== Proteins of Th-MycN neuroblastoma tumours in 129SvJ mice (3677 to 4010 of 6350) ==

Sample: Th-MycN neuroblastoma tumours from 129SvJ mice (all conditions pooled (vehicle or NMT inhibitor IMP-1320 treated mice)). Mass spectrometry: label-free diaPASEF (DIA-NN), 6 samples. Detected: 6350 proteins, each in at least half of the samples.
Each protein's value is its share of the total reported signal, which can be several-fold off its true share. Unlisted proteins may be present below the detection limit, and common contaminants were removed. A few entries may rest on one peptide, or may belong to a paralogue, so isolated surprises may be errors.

symbol	name	amount (ppm)	seen in
Cda	Cytidine deaminase	17	6/6
Q8WUR0	Protein C19orf12 homolog	17	6/6
Mfap4	Microfibril-associated glycoprotein 4	17	6/6
Extl2	Exostosin-like 2	17	6/6
Klhl14	Kelch-like protein 14	17	4/6
Ighmbp2	DNA-binding protein SMUBP-2	17	6/6
Dchs1	Protocadherin-16	17	6/6
Arhgef2	Rho guanine nucleotide exchange factor 2	17	6/6
Nomo1	BOS complex subunit NOMO1	17	6/6
Tyw1	S-adenosyl-L-methionine-dependent tRNA 4-demethylwyosine synthase TYW1	17	5/6
Rlig1	RNA ligase 1	17	6/6
Kif22	Kinesin-like protein KIF22	17	6/6
Mkrn2	E3 ubiquitin-protein ligase makorin-2	17	5/6
Fbxo30	F-box only protein 30	17	6/6
Ifi44	Interferon-induced protein 44	17	6/6
Pold3	DNA polymerase delta subunit 3	17	6/6
Mrm3	rRNA methyltransferase 3, mitochondrial	17	6/6
Rbbp6	E3 ubiquitin-protein ligase RBBP6	17	6/6
Pes1	Pescadillo homolog	17	6/6
Osbpl1a	Oxysterol-binding protein-related protein 1	17	6/6
Arfgap1	ADP-ribosylation factor GTPase-activating protein 1	17	6/6
Stk3	Serine/threonine-protein kinase 3	17	6/6
Gabarapl1	Gamma-aminobutyric acid receptor-associated protein-like 1	17	6/6
Zeb2	Zinc finger E-box-binding homeobox 2	17	6/6
Trappc13	Trafficking protein particle complex subunit 13	17	5/6
Klc2	Kinesin light chain 2	17	6/6
Amd2/Amd1	S-adenosylmethionine decarboxylase proenzyme 2	17	6/6
Dpt	Dermatopontin	17	6/6
Elapor2	Endosome/lysosome-associated apoptosis and autophagy regulator family member 2	17	6/6
Melk	Maternal embryonic leucine zipper kinase	17	6/6
Gatad2b	Transcriptional repressor p66-beta	17	6/6
Scyl1	N-terminal kinase-like protein	17	6/6
Flot2	Flotillin-2	17	6/6
Znf346	Zinc finger protein 346	17	6/6
Homer1	Homer protein homolog 1	17	6/6
Filip1l	Filamin A-interacting protein 1-like	17	6/6
Commd2	COMM domain-containing protein 2	17	6/6
Samm50	Sorting and assembly machinery component 50 homolog	17	6/6
Ubap1	Ubiquitin-associated protein 1	17	6/6
Pus3	tRNA pseudouridine(38/39) synthase	17	6/6
Mrpl30	Large ribosomal subunit protein uL30m	17	6/6
Dnm1l	Dynamin-1-like protein	17	6/6
Nr2c2ap	Nuclear receptor 2C2-associated protein	17	6/6
Spg21	Maspardin	17	6/6
Macroh2a2	Core histone macro-H2A.2	17	5/6
Ctu2	Cytoplasmic tRNA 2-thiolation protein 2	17	6/6
Ubp1	Upstream-binding protein 1	17	6/6
Stat3	Signal transducer and activator of transcription 3	17	6/6
Ints9	Integrator complex subunit 9	17	6/6
Pdk3	[Pyruvate dehydrogenase (acetyl-transferring)] kinase isozyme 3, mitochondrial	17	6/6
Pbrm1	Protein polybromo-1	17	6/6
Celf2	CUGBP Elav-like family member 2	17	6/6
Nelfa	Negative elongation factor A	17	6/6
Ric8a	Chaperone Ric-8A	17	6/6
Fnbp4	Formin-binding protein 4	17	6/6
Gpt	Alanine aminotransferase 1	17	6/6
Mia3	Transport and Golgi organization protein 1 homolog	17	6/6
Pxn	Paxillin	17	6/6
Sumf1	Formylglycine-generating enzyme	17	6/6
Ptprs	Receptor-type tyrosine-protein phosphatase S	17	6/6
Tsg101	Tumor susceptibility gene 101 protein	17	6/6
Sec63	Translocation protein SEC63 homolog	17	5/6
Csnk1d	Casein kinase I isoform delta	17	6/6
Krt18	Keratin, type I cytoskeletal 18	17	6/6
S100a8	Protein S100-A8	17	5/6
Lipe	Hormone-sensitive lipase	17	6/6
Derl1	Derlin-1	17	5/6
Esf1	ESF1 homolog	17	6/6
Pdpr	Pyruvate dehydrogenase phosphatase regulatory subunit, mitochondrial	17	6/6
Anks1a	Ankyrin repeat and SAM domain-containing protein 1A	17	6/6
Ftsj1	tRNA (cytidine(32)/guanosine(34)-2'-O)-methyltransferase	17	6/6
Rtn1	Reticulon-1	17	5/6
Cspg4	Chondroitin sulfate proteoglycan 4	17	6/6
Pex5	Peroxisomal targeting signal 1 receptor	17	6/6
Wnk1	Serine/threonine-protein kinase WNK1	17	6/6
Sort1	Sortilin	17	6/6
Stat5b	Signal transducer and activator of transcription 5B	17	6/6
Chmp6	Charged multivesicular body protein 6	17	6/6
Krt19	Keratin, type I cytoskeletal 19	17	6/6
Bcam	Basal cell adhesion molecule	17	6/6
Rnf181	E3 ubiquitin-protein ligase RNF181	17	6/6
Coro2b	Coronin-2B	17	6/6
Rars2	Probable arginine--tRNA ligase, mitochondrial	17	6/6
Msl1	Male-specific lethal 1 homolog	17	6/6
Ago1	Protein argonaute-1	17	6/6
Ireb2	Iron-responsive element-binding protein 2	17	6/6
Hscb	Iron-sulfur cluster co-chaperone protein HscB	17	6/6
Slit2	Slit homolog 2 protein	17	6/6
Zmat2	Zinc finger matrin-type protein 2	17	6/6
Nxt1	NTF2-related export protein 1	17	6/6
Impact	Protein IMPACT	17	6/6
Rap1gap2	Rap1 GTPase-activating protein 2	17	6/6
Nsa2	Ribosome biogenesis protein NSA2 homolog	17	5/6
Cetn3	Centrin-3	17	6/6
Rfc2	Replication factor C subunit 2	17	6/6
Mettl5	rRNA N(6)-adenosine-methyltransferase METTL5	17	6/6
Paip2b	Polyadenylate-binding protein-interacting protein 2B	17	6/6
Manba	Beta-mannosidase	17	6/6
Chchd5	Coiled-coil-helix-coiled-coil-helix domain-containing protein 5	17	6/6
Lsm14a	Protein LSM14 homolog A	17	6/6
Stn1	CST complex subunit STN1	17	6/6
Limd1	LIM domain-containing protein 1	17	6/6
Opa3	Optic atrophy 3 protein homolog	17	5/6
Pkn1	Serine/threonine-protein kinase N1	17	6/6
Myo1c	Unconventional myosin-Ic	17	6/6
Prr12	Proline-rich protein 12	17	6/6
Tpx2	Targeting protein for Xklp2	17	6/6
Prrc2b	Protein PRRC2B	17	6/6
Lyn	Tyrosine-protein kinase Lyn	17	6/6
Stab1	Stabilin-1	17	6/6
Ehhadh	Peroxisomal bifunctional enzyme	17	6/6
Syn2	Synapsin-2	17	6/6
Actr6	Actin-related protein 6	17	6/6
Pfkfb1	6-phosphofructo-2-kinase/fructose-2,6-bisphosphatase 1	16	6/6
Dbt	Lipoamide acyltransferase component of branched-chain alpha-keto acid dehydrogenase complex, mitochondrial	16	6/6
Dlg1	Disks large homolog 1	16	6/6
Npc1	NPC intracellular cholesterol transporter 1	16	6/6
Cox19	Cytochrome c oxidase assembly protein COX19	16	6/6
Ngrn	Neugrin	16	6/6
Tnrc6c	Trinucleotide repeat-containing gene 6C protein	16	6/6
Ctc1	CST complex subunit CTC1	16	6/6
Ppcdc	Phosphopantothenoylcysteine decarboxylase	16	6/6
Uqcr11	Cytochrome b-c1 complex subunit 10	16	6/6
Stxbp5	Syntaxin-binding protein 5	16	6/6
Mrpl51	Large ribosomal subunit protein mL51	16	6/6
Gnl1	Guanine nucleotide-binding protein-like 1	16	6/6
Ubr4	E3 ubiquitin-protein ligase UBR4	16	5/6
Scai	Protein SCAI	16	4/6
Zranb2	Zinc finger Ran-binding domain-containing protein 2	16	6/6
Mtpap	Poly(A) RNA polymerase, mitochondrial	16	6/6
Slain2	SLAIN motif-containing protein 2	16	6/6
Xpo7	Exportin-7	16	6/6
Gnmt	Glycine N-methyltransferase	16	6/6
Fyb1	FYN-binding protein 1	16	6/6
Cpne3	Copine-3	16	6/6
Serpini1	Neuroserpin	16	6/6
Atp9a	Probable phospholipid-transporting ATPase IIA	16	6/6
Gatc	Glutamyl-tRNA(Gln) amidotransferase subunit C, mitochondrial	16	6/6
Washc1	WASH complex subunit 1	16	6/6
Esyt1	Extended synaptotagmin-1	16	6/6
Wdr82	WD repeat-containing protein 82	16	6/6
Ptrh2	Peptidyl-tRNA hydrolase 2, mitochondrial	16	6/6
Mtif2	Translation initiation factor IF-2, mitochondrial	16	6/6
Gstk1	Glutathione S-transferase kappa 1	16	6/6
Kdm1b	Lysine-specific histone demethylase 1B	16	6/6
Ahsa2	Activator of 90 kDa heat shock protein ATPase homolog 2	16	6/6
Sde2	Splicing regulator SDE2	16	6/6
Adar	Double-stranded RNA-specific adenosine deaminase	16	6/6
Atrx	Transcriptional regulator ATRX	16	6/6
Phox2b	Paired mesoderm homeobox protein 2B	16	6/6
Sh3glb2	Endophilin-B2	16	6/6
Synpo2	Synaptopodin-2	16	6/6
Amy2a5	Pancreatic alpha-amylase 2a5	16	6/6
Rdh11	Retinol dehydrogenase 11	16	6/6
Yod1	Ubiquitin thioesterase OTU1	16	6/6
Gdpd1	Lysophospholipase D GDPD1	16	6/6
Nsmce1	Non-structural maintenance of chromosomes element 1 homolog	16	6/6
Herc4	Probable E3 ubiquitin-protein ligase HERC4	16	6/6
Sp3	Transcription factor Sp3	16	6/6
Emc1	ER membrane protein complex subunit 1	16	6/6
Dpcd	Protein DPCD	16	6/6
Foxk2	Forkhead box protein K2	16	6/6
Eif1ad	Probable RNA-binding protein EIF1AD	16	6/6
Pip4k2c	Phosphatidylinositol 5-phosphate 4-kinase type-2 gamma	16	6/6
Proc	Vitamin K-dependent protein C	16	6/6
Magel2	MAGE-like protein 2	16	6/6
Mup3	Major urinary protein 3	16	5/6
Gpn1	GPN-loop GTPase 1	16	6/6
Rhog	Rho-related GTP-binding protein RhoG	16	6/6
Nmi	N-myc-interactor	16	6/6
Gtf2e1	General transcription factor IIE subunit 1	16	6/6
Pard3	Partitioning defective 3 homolog	16	6/6
Smarcal1	SWI/SNF-related matrix-associated actin-dependent regulator of chromatin subfamily A-like protein 1	16	5/6
Aebp1	Adipocyte enhancer-binding protein 1	16	6/6
Gbp2	Guanylate-binding protein 2	16	6/6
Rad51ap1	RAD51-associated protein 1	16	6/6
Smap2	Stromal membrane-associated protein 2	16	6/6
Kptn	KICSTOR complex protein kaptin	16	6/6
Pih1d1	PIH1 domain-containing protein 1	16	6/6
Golm2	Protein GOLM2	16	5/6
Coq6	Ubiquinone biosynthesis monooxygenase COQ6, mitochondrial	16	6/6
Kpna6	Importin subunit alpha-7	16	6/6
Ddx49	Probable ATP-dependent RNA helicase DDX49	16	6/6
Dtd2	D-aminoacyl-tRNA deacylase 2	16	6/6
Pogz	Pogo transposable element with ZNF domain	16	6/6
Vps33b	Vacuolar protein sorting-associated protein 33B	16	6/6
Anapc10	Anaphase-promoting complex subunit 10	16	6/6
P06330	Ig heavy chain V region AC38 205.12	16	6/6
Nip7	60S ribosome subunit biogenesis protein NIP7 homolog	16	5/6
U2af1	Splicing factor U2AF 35 kDa subunit	16	6/6
Wrnip1	ATPase WRNIP1	16	6/6
Mier1	Mesoderm induction early response protein 1	16	6/6
Mrps14	Small ribosomal subunit protein uS14m	16	5/6
Bcar1	Breast cancer anti-estrogen resistance protein 1	16	6/6
Med30	Mediator of RNA polymerase II transcription subunit 30	16	6/6
Kctd10	BTB/POZ domain-containing adapter for CUL3-mediated RhoA degradation protein 3	16	6/6
Ncapd2	Condensin complex subunit 1	16	6/6
Zc3h4	Zinc finger CCCH domain-containing protein 4	16	6/6
Ftsj3	pre-rRNA 2'-O-ribose RNA methyltransferase FTSJ3	16	6/6
Ltf	Lactotransferrin	16	6/6
Flywch2	FLYWCH family member 2	16	6/6
Fundc2	FUN14 domain-containing protein 2	16	5/6
Steep1	STING ER exit protein	16	6/6
Cxxc5	CXXC-type zinc finger protein 5	16	6/6
Slc25a13	Electrogenic aspartate/glutamate antiporter SLC25A13, mitochondrial	16	6/6
Srprb	Signal recognition particle receptor subunit beta	16	6/6
Hirip3	HIRA-interacting protein 3	16	6/6
Nedd1	Protein NEDD1	16	6/6
Ralb	Ras-related protein Ral-B	16	6/6
Adat3	Probable inactive tRNA-specific adenosine deaminase-like protein 3	15	6/6
Eapp	E2F-associated phosphoprotein	15	6/6
Rmc1	Regulator of MON1-CCZ1 complex	15	6/6
Hand2	Heart- and neural crest derivatives-expressed protein 2	15	6/6
Armc10	Armadillo repeat-containing protein 10	15	6/6
Tmem43	Transmembrane protein 43	15	6/6
Tp53bp2	Apoptosis-stimulating of p53 protein 2	15	6/6
Psrc1	Proline/serine-rich coiled-coil protein 1	15	6/6
Mtmr3	Phosphatidylinositol-3,5-bisphosphate 3-phosphatase MTMR3	15	6/6
Nhlrc3	NHL repeat-containing protein 3	15	6/6
Ttc38	Tetratricopeptide repeat protein 38	15	6/6
Nhp2	H/ACA ribonucleoprotein complex subunit 2	15	5/6
Cdk7	Cyclin-dependent kinase 7	15	6/6
Babam2	BRISC and BRCA1-A complex member 2	15	6/6
Serpina3m	Serine protease inhibitor A3M	15	6/6
Polr1g	DNA-directed RNA polymerase I subunit RPA34	15	6/6
Helb	DNA helicase B	15	6/6
Nusap1	Nucleolar and spindle-associated protein 1	15	6/6
Mre11	Double-strand break repair protein MRE11	15	6/6
Iscu	Iron-sulfur cluster assembly enzyme ISCU	15	6/6
Mvb12b	Multivesicular body subunit 12B	15	6/6
Tmem65	Transmembrane protein 65	15	6/6
Fcgr2	Low affinity immunoglobulin gamma Fc region receptor II	15	6/6
Noa1	Nitric oxide-associated protein 1	15	6/6
Ube2t	Ubiquitin-conjugating enzyme E2 T	15	6/6
Frmd4b	FERM domain-containing protein 4B	15	6/6
Slc25a20	Mitochondrial carnitine/acylcarnitine carrier protein	15	4/6
Tdrkh	Tudor and KH domain-containing protein	15	6/6
Sat2	Thialysine N-epsilon-acetyltransferase	15	6/6
Otc	Ornithine transcarbamylase, mitochondrial	15	6/6
Pdia5	Protein disulfide-isomerase A5	15	6/6
Ppcs	Phosphopantothenate--cysteine ligase	15	6/6
Ccz1	Vacuolar fusion protein CCZ1 homolog	15	6/6
Phospho2	Pyridoxal phosphate phosphatase PHOSPHO2	15	6/6
Smpd3	Sphingomyelin phosphodiesterase 3	15	5/6
F13b	Coagulation factor XIII B chain	15	6/6
Map9	Microtubule-associated protein 9	15	6/6
Ap3d1	AP-3 complex subunit delta-1	15	6/6
Aida	Axin interactor, dorsalization-associated protein	15	6/6
Ndel1	Nuclear distribution protein nudE-like 1	15	6/6
Xpo1	Exportin-1	15	6/6
Faf2	FAS-associated factor 2	15	6/6
Ccnd1	G1/S-specific cyclin-D1	15	5/6
Tango2	Transport and Golgi organization 2 homolog	15	6/6
Anapc16	Anaphase-promoting complex subunit 16	15	6/6
Camsap2	Calmodulin-regulated spectrin-associated protein 2	15	6/6
Pdcd4	Programmed cell death protein 4	15	6/6
Satb1	DNA-binding protein SATB1	15	6/6
Sntb2	Beta-2-syntrophin	15	5/6
Cdca3	Cell division cycle-associated protein 3	15	6/6
Neu1	Sialidase-1	15	6/6
Shroom2	Protein Shroom2	15	6/6
Suox	Sulfite oxidase, mitochondrial	15	6/6
P01644	Ig kappa chain V-V region HP R16.7	15	6/6
Ephb2	Ephrin type-B receptor 2	15	6/6
Selenoi	Ethanolaminephosphotransferase 1	15	6/6
Tanc2	Protein TANC2	15	6/6
Sgf29	SAGA-associated factor 29	15	6/6
Cic	Protein capicua homolog	15	6/6
Ehmt2	Histone-lysine N-methyltransferase EHMT2	15	6/6
Pgrmc2	Membrane-associated progesterone receptor component 2	15	6/6
IntS13	Integrator complex subunit 13	15	6/6
Pi4kb	Phosphatidylinositol 4-kinase beta	15	6/6
Apool	MICOS complex subunit Mic27	15	6/6
Hspb2	Heat shock protein beta-2	15	4/6
Cdh13	Cadherin-13	15	6/6
Alg2	Alpha-1,3/1,6-mannosyltransferase ALG2	15	6/6
Armc8	Armadillo repeat-containing protein 8	15	6/6
Bex1	Protein BEX1	15	6/6
Pank2	Pantothenate kinase 2, mitochondrial	15	6/6
Rpap1	RNA polymerase II-associated protein 1	15	6/6
Vgll4	Transcription cofactor vestigial-like protein 4	15	6/6
Ccdc117	Coiled-coil domain-containing protein 117	15	6/6
Eef1akmt2	EEF1A lysine methyltransferase 2	15	6/6
Meis1	Homeobox protein Meis1	15	6/6
Trappc12	Trafficking protein particle complex subunit 12	15	6/6
Kras	GTPase KRas	15	6/6
Vma22	Vacuolar ATPase assembly protein VMA22	15	6/6
Gpt2	Alanine aminotransferase 2	15	6/6
Stx17	Syntaxin-17	15	6/6
Map4k5	Mitogen-activated protein kinase kinase kinase kinase 5	15	6/6
Nsmaf	Protein FAN	15	6/6
Chchd6	MICOS complex subunit Mic25	15	6/6
Ces1f	Carboxylesterase 1F	15	6/6
Cdipt	CDP-diacylglycerol--inositol 3-phosphatidyltransferase	15	6/6
Skap2	Src kinase-associated phosphoprotein 2	15	5/6
Ogfod1	Prolyl 3-hydroxylase OGFOD1	15	6/6
Atp2b1	Plasma membrane calcium-transporting ATPase 1	15	6/6
Zc3h18	Zinc finger CCCH domain-containing protein 18	15	6/6
Zhx3	Zinc fingers and homeoboxes protein 3	15	6/6
Atl3	Atlastin-3	15	6/6
Churc1	Protein Churchill	15	6/6
Cblb	E3 ubiquitin-protein ligase CBL-B	15	6/6
Ap3b2	AP-3 complex subunit beta-2	15	6/6
Tbc1d15	TBC1 domain family member 15	15	6/6
Ppp1r37	Protein phosphatase 1 regulatory subunit 37	15	6/6
Acot8	Acyl-coenzyme A thioesterase 8	15	6/6
Papss2	Bifunctional 3'-phosphoadenosine 5'-phosphosulfate synthase 2	15	6/6
Acsf3	Malonate--CoA ligase ACSF3, mitochondrial	15	6/6
Glipr2	Golgi-associated plant pathogenesis-related protein 1	15	6/6
Mybph	Myosin-binding protein H	15	4/6
Rptor	Regulatory-associated protein of mTOR	15	6/6
Tut4	Terminal uridylyltransferase 4	15	6/6
Polr3f	DNA-directed RNA polymerase III subunit RPC6	15	6/6
Tom1	Target of Myb1 membrane trafficking protein	15	6/6
Asb6	Ankyrin repeat and SOCS box protein 6	15	6/6
Ydjc	Carbohydrate deacetylase	15	6/6
Aftph	Aftiphilin	15	6/6
Rabl6	Rab-like protein 6	15	6/6
Polr2m	DNA-directed RNA polymerase II subunit GRINL1A	15	6/6
Dpf1	Zinc finger protein neuro-d4	15	6/6
Snap23	Synaptosomal-associated protein 23	15	6/6
Prp4k	Serine/threonine-protein kinase PRP4 homolog	15	6/6
Nme4	Nucleoside diphosphate kinase, mitochondrial	15	6/6
Vps37c	Vacuolar protein sorting-associated protein 37C	15	6/6
Trappc6b	Trafficking protein particle complex subunit 6B	15	6/6
Cdc42ep4	Cdc42 effector protein 4	15	6/6
Clasp2	CLIP-associating protein 2	15	6/6
Ptges2	Prostaglandin E synthase 2	15	6/6
Svbp	Small vasohibin-binding protein	15	5/6
Nme7	Nucleoside diphosphate kinase homolog 7	15	6/6
Hsdl2	Hydroxysteroid dehydrogenase-like protein 2	15	6/6
Oxnad1	Oxidoreductase NAD-binding domain-containing protein 1	15	6/6
Ube2g2	Ubiquitin-conjugating enzyme E2 G2	15	5/6
Marchf5	E3 ubiquitin-protein ligase MARCHF5	15	6/6